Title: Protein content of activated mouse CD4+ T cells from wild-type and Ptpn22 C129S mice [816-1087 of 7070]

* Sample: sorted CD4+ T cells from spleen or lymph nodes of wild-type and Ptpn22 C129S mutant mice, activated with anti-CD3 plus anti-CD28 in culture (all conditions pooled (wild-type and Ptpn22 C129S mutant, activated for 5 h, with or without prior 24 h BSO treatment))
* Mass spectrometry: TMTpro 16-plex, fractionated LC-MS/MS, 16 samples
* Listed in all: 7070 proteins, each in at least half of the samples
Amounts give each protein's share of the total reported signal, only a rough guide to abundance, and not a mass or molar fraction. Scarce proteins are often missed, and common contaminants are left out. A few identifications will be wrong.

Ribose-phosphate pyrophosphokinase 1 (Prps1): 0.027%; RNA polymerase-associated protein CTR9 homolog (Ctr9): 0.027%; Serine/threonine-protein kinase N1 (Pkn1): 0.027%; Carnitine O-palmitoyltransferase 1, liver isoform (Cpt1a): 0.027%; Puromycin-sensitive aminopeptidase (Npepps): 0.026%; Enhancer of rudimentary homolog (Erh): 0.026%; S-adenosylmethionine synthase isoform type-2 (Mat2a): 0.026%; Acylamino-acid-releasing enzyme (Apeh): 0.026%; Nucleolar and coiled-body phosphoprotein 1 (Nolc1): 0.026%; X-ray repair cross-complementing protein 6 (Xrcc6): 0.026%; High mobility group nucleosome-binding domain-containing protein 5 (Hmgn5): 0.026%; Eukaryotic peptide chain release factor GTP-binding subunit ERF3A (Gspt1): 0.026%; YLP motif-containing protein 1 (Ylpm1): 0.026%; Heterogeneous nuclear ribonucleoprotein H (Hnrnph1): 0.026%; Isoleucine--tRNA ligase, mitochondrial (Iars2): 0.026%.
Phosphatidylinositol transfer protein alpha isoform (Pitpna): 0.026%; Eukaryotic translation initiation factor 5A-1 (Eif5a): 0.026%; WW domain-binding protein 11 (Wbp11): 0.026%; U3 small nucleolar RNA-interacting protein 2 (Rrp9): 0.026%; Protein FRG1 (Frg1): 0.026%; Differentially expressed in FDCP 6 (Def6): 0.026%; Endoplasmic reticulum aminopeptidase 1 (Erap1): 0.026%; E3 ubiquitin-protein ligase ZNF598 (Znf598): 0.026%; Sentrin-specific protease 7 (Senp7): 0.026%; Aminoacyl tRNA synthase complex-interacting multifunctional protein 1 (Aimp1): 0.026%; CUGBP Elav-like family member 2 (Celf2): 0.026%; Testis-expressed protein 10 (Tex10): 0.026%; Drebrin-like protein (Dbnl): 0.026%; m7GpppX diphosphatase (Dcps): 0.026%; U4/U6 small nuclear ribonucleoprotein Prp3 (Prpf3): 0.026%.
26S proteasome non-ATPase regulatory subunit 13 (Psmd13): 0.026%; 7-methylguanosine phosphate-specific 5'-nucleotidase (Nt5c3b): 0.025%; UV excision repair protein RAD23 homolog A (Rad23a): 0.025%; N-acylneuraminate cytidylyltransferase (Cmas): 0.025%; Twinfilin-2 (Twf2): 0.025%; Cyclin-dependent kinase 13 (Cdk13): 0.025%; Putative RNA-binding protein Luc7-like 1 (Luc7l): 0.025%; Long-chain-fatty-acid--CoA ligase 5 (Acsl5): 0.025%; Protein polybromo-1 (Pbrm1): 0.025%; Prolyl endopeptidase (Prep): 0.025%; Zinc transporter SLC39A7 (Slc39a7): 0.025%; Ribosomal RNA processing protein 1 homolog A (Rrp1): 0.025%; Protein ELYS (Ahctf1): 0.025%; Queuosine 5'-phosphate N-glycosylase/hydrolase (QNG1): 0.025%; Delta-1-pyrroline-5-carboxylate synthase (Aldh18a1): 0.025%.
Nuclear autoantigenic sperm protein (Nasp): 0.025%; Zyxin (Zyx): 0.025%; Cytochrome c oxidase subunit NDUFA4 (Ndufa4): 0.025%; Small ribosomal subunit protein eS17 (Rps17): 0.025%; Serine/threonine-protein kinase D2 (Prkd2): 0.025%; Trifunctional purine biosynthetic protein adenosine-3 (Gart): 0.025%; Secretory carrier-associated membrane protein 2 (Scamp2): 0.025%; Proteasome subunit beta type-8 (Psmb8): 0.025%; Eukaryotic translation initiation factor 3 subunit I (Eif3i): 0.025%; 14-3-3 protein theta (Ywhaq): 0.025%; T-cell surface glycoprotein CD4 (Cd4): 0.025%; Proteasome subunit beta type-1 (Psmb1): 0.025%; 26S proteasome regulatory subunit 6A (Psmc3): 0.025%; Ras GTPase-activating-like protein IQGAP2 (Iqgap2): 0.025%; Pre-mRNA-splicing factor CWC22 homolog (Cwc22): 0.025%.
26S proteasome non-ATPase regulatory subunit 8 (Psmd8): 0.025%; Protein-L-isoaspartate(D-aspartate) O-methyltransferase (Pcmt1): 0.025%; A-kinase anchor protein 8 (Akap8): 0.025%; NADH dehydrogenase [ubiquinone] 1 alpha subcomplex subunit 2 (Ndufa2): 0.025%; STE20-like serine/threonine-protein kinase (Slk): 0.025%; Catechol O-methyltransferase (Comt): 0.025%; mRNA turnover protein 4 homolog (Mrto4): 0.025%; Heme oxygenase 2 (Hmox2): 0.025%; Biorientation of chromosomes in cell division protein 1-like 1 (Bod1l): 0.024%; Inorganic pyrophosphatase 2, mitochondrial (Ppa2): 0.024%; Phostensin (Ppp1r18): 0.024%; RNA-splicing ligase RtcB homolog (Rtcb): 0.024%; Protein phosphatase 1G (Ppm1g): 0.024%; 5'(3')-deoxyribonucleotidase, cytosolic type (Nt5c): 0.024%; Cytochrome c oxidase subunit 4 isoform 1, mitochondrial (Cox4i1): 0.024%.
Isovaleryl-CoA dehydrogenase, mitochondrial (Ivd): 0.024%; Hsc70-interacting protein (St13): 0.024%; Gelsolin (Gsn): 0.024%; Stimulator of interferon genes protein (Sting1): 0.024%; Probable ATP-dependent RNA helicase DDX6 (Ddx6): 0.024%; Amyloid beta A4 precursor protein-binding family B member 1-interacting protein (Apbb1ip): 0.024%; Glycerol-3-phosphate dehydrogenase 1-like protein (Gpd1l): 0.024%; Coatomer subunit gamma-1 (Copg1): 0.024%; Large ribosomal subunit protein uL6 (Rpl9): 0.024%; Protein-tyrosine kinase 2-beta (Ptk2b): 0.024%; Dynamin-1-like protein (Dnm1l): 0.024%; Complex I assembly factor ACAD9, mitochondrial (Acad9): 0.024%; NADH dehydrogenase [ubiquinone] 1 alpha subcomplex subunit 7 (Ndufa7): 0.024%; ARF GTPase-activating protein GIT2 (Git2): 0.024%; [F-actin]-monooxygenase MICAL1 (Mical1): 0.024%.
NEDD8 ultimate buster 1 (Nub1): 0.024%; 17S U2 SnRNP complex component HTATSF1 (Htatsf1): 0.024%; Double-strand-break repair protein rad21 homolog (Rad21): 0.024%; eIF5-mimic protein 1 (Bzw2): 0.024%; Actin-related protein 2/3 complex subunit 4 (Arpc4): 0.024%; Endoplasmic reticulum resident protein 44 (Erp44): 0.024%; Carbonyl reductase [NADPH] 1 (Cbr1): 0.024%; Dolichyl-diphosphooligosaccharide--protein glycosyltransferase subunit STT3A (Stt3a): 0.024%; Adipocyte plasma membrane-associated protein (Apmap): 0.024%; U6 snRNA-associated Sm-like protein LSm4 (Lsm4): 0.024%; ATP-binding cassette sub-family C member 4 (Abcc4): 0.024%; Fumarate hydratase, mitochondrial (Fh): 0.024%; Programmed cell death protein 4 (Pdcd4): 0.024%; Beta-hexosaminidase subunit beta (Hexb): 0.024%; Interleukin enhancer-binding factor 3 (Ilf3): 0.024%.
Pyruvate dehydrogenase E1 component subunit beta, mitochondrial (Pdhb): 0.024%; GTPase IMAP family member 9 (Gimap9): 0.024%; Glutamine--tRNA ligase (Qars1): 0.024%; Pre-mRNA-splicing factor ATP-dependent RNA helicase PRP16 (Dhx38): 0.024%; 26S proteasome regulatory subunit 6B (Psmc4): 0.024%; Dolichyl-diphosphooligosaccharide--protein glycosyltransferase subunit STT3B (Stt3b): 0.024%; Small acidic protein (Smap): 0.024%; UBX domain-containing protein 1 (Ubxn1): 0.024%; Calcium homeostasis endoplasmic reticulum protein (Cherp): 0.024%; Rho-related GTP-binding protein RhoG (Rhog): 0.024%; Ribosomal L1 domain-containing protein 1 (Rsl1d1): 0.024%; DNA-binding protein Ikaros (Ikzf1): 0.024%; Eukaryotic translation initiation factor 5B (Eif5b): 0.024%; Protein transport protein Sec61 subunit alpha isoform 1 (Sec61a1): 0.023%; Arginyl-tRNA--protein transferase 1 (Ate1): 0.023%.
Eukaryotic translation initiation factor 4H (Eif4h): 0.023%; Cysteine and glycine-rich protein 1 (Csrp1): 0.023%; Protein FAM76B (Fam76b): 0.023%; Rho GTPase activating protein 4 (Arhgap4): 0.023%; Ras-related protein Rab-8A (Rab8a): 0.023%; Beta-2-microglobulin (B2m): 0.023%; Leucine-rich repeat-containing protein 47 (Lrrc47): 0.023%; Cytoskeleton-associated protein 5 (Ckap5): 0.023%; Tapasin (Tapbp): 0.023%; Isocitrate dehydrogenase [NAD] subunit gamma 1, mitochondrial (Idh3g): 0.023%; Methionine aminopeptidase 2 (Metap2): 0.023%; Regulator of nonsense transcripts 1 (Upf1): 0.023%; CGG triplet repeat-binding protein 1 (Cggbp1): 0.023%; Zinc finger CCCH domain-containing protein 13 (Zc3h13): 0.023%; Protein flightless-1 homolog (Flii): 0.023%.
Small ribosomal subunit protein eS25 (Rps25): 0.023%; Protein SGT1 homolog (Sugt1): 0.023%; Microtubule-associated protein RP/EB family member 1 (Mapre1): 0.023%; Chromodomain helicase DNA binding protein 3 (Chd3): 0.023%; Rho guanine nucleotide exchange factor 2 (Arhgef2): 0.023%; Small ubiquitin-related modifier 1 (Sumo1): 0.023%; Transducin beta-like protein 3 (Tbl3): 0.023%; Ubiquitin carboxyl-terminal hydrolase 24 (Usp24): 0.023%; NADH dehydrogenase [ubiquinone] 1 alpha subcomplex subunit 9, mitochondrial (Ndufa9): 0.023%; Signal peptide peptidase (Hm13): 0.023%; MICOS complex subunit MIC13 (Micos13): 0.023%; Protein ERGIC-53 (Lman1): 0.023%; Golgin B1 (Golgb1): 0.023%; Tyrosine-protein phosphatase non-receptor type 2 (Ptpn2): 0.023%; Cell division cycle 5-like protein (Cdc5l): 0.023%.
Acid ceramidase (Asah1): 0.023%; Cytoplasmic dynein 1 light intermediate chain 1 (Dync1li1): 0.023%; NADH dehydrogenase [ubiquinone] iron-sulfur protein 3, mitochondrial (Ndufs3): 0.022%; Large ribosomal subunit protein eL27 (Rpl27): 0.022%; RNA cytidine acetyltransferase (Nat10): 0.022%; GTPase IMAP family member 8 (Gimap8): 0.022%; Small ribosomal subunit protein uS15 (Rps13): 0.022%; Kelch repeat and BTB domain-containing protein 11 (Kbtbd11): 0.022%; Intermembrane lipid transfer protein VPS13C (Vps13c): 0.022%; Granzyme A (Gzma): 0.022%; 26S proteasome non-ATPase regulatory subunit 5 (Psmd5): 0.022%; Mitochondrial import receptor subunit TOM34 (Tomm34): 0.022%; Valine--tRNA ligase (Vars1): 0.022%; Phospholipase A-2-activating protein (Plaa): 0.022%; Gamma-adducin (Add3): 0.022%.
ADP-ribosylation factor 1 (Arf1/Arf3): 0.022%; Methylthioribose-1-phosphate isomerase (Mri1): 0.022%; Glycylpeptide N-tetradecanoyltransferase 1 (Nmt1): 0.022%; Acyl-coenzyme A thioesterase 9, mitochondrial (Acot9/Acot10): 0.022%; Echinoderm microtubule-associated protein-like 4 (Eml4): 0.022%; Eukaryotic translation initiation factor 5 (Eif5): 0.022%; Phosphoglucomutase-1 (Pgm1): 0.022%; Zinc finger RNA-binding protein (Zfr): 0.022%; Eukaryotic translation initiation factor 3 subunit B (Eif3b): 0.022%; EH domain-containing protein 3 (Ehd3): 0.022%; Inositol monophosphatase 1 (Impa1): 0.022%; Leucine-rich repeat flightless-interacting protein 1 (Lrrfip1): 0.022%; UDP-N-acetylglucosamine--peptide N-acetylglucosaminyltransferase 110 kDa subunit (Ogt): 0.022%; Ran GTPase-activating protein 1 (Rangap1): 0.022%; Zinc finger protein 638 (Znf638): 0.022%.
GTP-binding protein (Ifi47): 0.022%; Fragile X messenger ribonucleoprotein 1 (Fmr1): 0.022%; Small ribosomal subunit protein eS12 (Rps12): 0.022%; RNA-binding protein 42 (Rbm42): 0.022%; Lysine--tRNA ligase (Kars1): 0.022%; Sterol carrier protein 2 (Scp2): 0.022%; Polyadenylate-binding protein 2 (Pabpn1): 0.022%; Prostaglandin reductase-3 (Ptgr3): 0.022%; RNA-binding protein 15 (Rbm15): 0.021%; General transcription factor II-I (Gtf2i): 0.021%; Metastasis-associated protein MTA1 (Mta1): 0.021%; NADH dehydrogenase [ubiquinone] iron-sulfur protein 2, mitochondrial (Ndufs2): 0.021%; Serine/threonine-protein kinase PAK 2 (Pak2): 0.021%; Dihydropteridine reductase (Qdpr): 0.021%; FK506-binding protein 15 (Fkbp15): 0.021%.
ATP-binding cassette sub-family F member 2 (Abcf2): 0.021%; Protein-arginine deiminase type-2 (Padi2): 0.021%; PHD finger protein 3 (Phf3): 0.021%; Phosphatidylinositol-3-phosphatase SAC1 (Sacm1l): 0.021%; 28 kDa heat- and acid-stable phosphoprotein (Pdap1): 0.021%; Large ribosomal subunit protein eL34 (Rpl34): 0.021%; CD9 antigen (Cd9): 0.021%; RNA helicase aquarius (Aqr): 0.021%; Beta-1,4 N-acetylgalactosaminyltransferase 1 (B4galnt1): 0.021%; Transcriptional regulator protein Pur-beta (Purb): 0.021%; Serine/threonine-protein phosphatase 2A 55 kDa regulatory subunit B alpha isoform (Ppp2r2a): 0.021%; Structural maintenance of chromosomes protein 2 (Smc2): 0.021%; Cullin-5 (Cul5): 0.021%; Acylphosphatase-1 (Acyp1): 0.021%; Splicing factor 3A subunit 2 (Sf3a2): 0.021%.
Cullin-3 (Cul3): 0.021%; Vigilin (Hdlbp): 0.021%; NADH dehydrogenase [ubiquinone] flavoprotein 1, mitochondrial (Ndufv1): 0.021%; Pre-rRNA-processing protein TSR1 homolog (Tsr1): 0.021%; Parafibromin (Cdc73): 0.021%; Protein arginine N-methyltransferase 1 (Prmt1): 0.021%; Survival of motor neuron-related-splicing factor 30 (Smndc1): 0.021%; Centriolin (Cntrl): 0.021%; Nuclear receptor corepressor 1 (Ncor1): 0.021%; UMP-CMP kinase (Cmpk1): 0.021%; NADPH:adrenodoxin oxidoreductase, mitochondrial (Fdxr): 0.021%; Serine/threonine-protein kinase PRP4 homolog (Prp4k): 0.021%; Wings apart-like protein homolog (Wapl): 0.021%; Nucleoporin NUP188 (Nup188): 0.021%; Surfeit locus protein 6 (Surf6): 0.021%.
Phosphoglycerate mutase 1 (Pgam1): 0.021%; Vinculin (Vcl): 0.021%; F-actin-capping protein subunit alpha-2 (Capza2): 0.021%; Probable ATP-dependent RNA helicase DDX10 (Ddx10): 0.021%; Ras suppressor protein 1 (Rsu1): 0.021%; Ribonuclease inhibitor (Rnh1): 0.021%; ATPase inhibitor, mitochondrial (Atp5if1): 0.021%; mRNA export factor (Rae1): 0.021%; TRAF3-interacting JNK-activating modulator (Traf3ip3): 0.021%; Probable ATP-dependent RNA helicase DDX27 (Ddx27): 0.021%; Crooked neck-like protein 1 (Crnkl1): 0.021%; DnaJ homolog subfamily C member 11 (Dnajc11): 0.021%; Inositol 1,4,5-trisphosphate-gated calcium channel ITPR2 (Itpr2): 0.021%; Unconventional myosin-IXb (Myo9b): 0.021%; Ras-related protein Rab-7a (Rab7a): 0.021%.
Small nuclear ribonucleoprotein-associated protein B (Snrpb/Snrpn): 0.02%; Poly(U)-binding-splicing factor PUF60 (Puf60): 0.02%; Rsf1: 0.02%; GMP synthase [glutamine-hydrolyzing] (Gmps): 0.02%; Cytochrome b-245 chaperone 1 (Cybc1): 0.02%; Mitochondrial adenyl nucleotide antiporter SLC25A24 (Slc25a24): 0.02%; DnaJ homolog subfamily C member 3 (Dnajc3): 0.02%; Enhancer of mRNA-decapping protein 4 (Edc4): 0.02%; Isocitrate dehydrogenase (Idh3b): 0.02%; Rab GTPase-activating protein 1 (Rabgap1): 0.02%; Probable ATP-dependent RNA helicase DDX56 (Ddx56): 0.02%; Cathepsin D (Ctsd): 0.02%; Mitochondrial import inner membrane translocase subunit TIM44 (Timm44): 0.02%; Probable helicase senataxin (Setx): 0.02%; Splicing factor U2AF 65 kDa subunit (U2af2): 0.02%.
Glutaminase kidney isoform, mitochondrial (Gls): 0.02%; Phosphatidylinositol 3,4,5-trisphosphate-dependent Rac exchanger 1 protein (Prex1): 0.02%; U3 small nucleolar RNA-associated protein 15 homolog (Utp15): 0.02%; Pre-mRNA-splicing factor ISY1 homolog (Isy1): 0.02%; U3 small nucleolar RNA-associated protein 14 homolog A (Utp14a): 0.02%; Pre-mRNA-splicing factor SYF1 (Xab2): 0.02%; Nuclear pore complex protein Nup88 (Nup88): 0.02%; Ribosomal protein S6 kinase alpha-1 (Rps6ka1): 0.02%; SWI/SNF-related matrix-associated actin-dependent regulator of chromatin subfamily E member 1 (Smarce1): 0.02%; Thymocyte nuclear protein 1 (Thyn1): 0.02%; Heat shock 70 kDa protein 1A (Hspa1a/Hspa1b): 0.02%; Cleavage and polyadenylation specificity factor subunit 5 (Nudt21): 0.02%; Endoplasmic reticulum transmembrane helix translocase (Atp13a1): 0.02%; Thrombospondin-1 (Thbs1): 0.02%; Mitochondrial calcium uniporter regulator 1 (Mcur1): 0.02%.
ADP-ribosylation factor 6 (Arf6): 0.02%; WD repeat-containing protein 82 (Wdr82): 0.02%.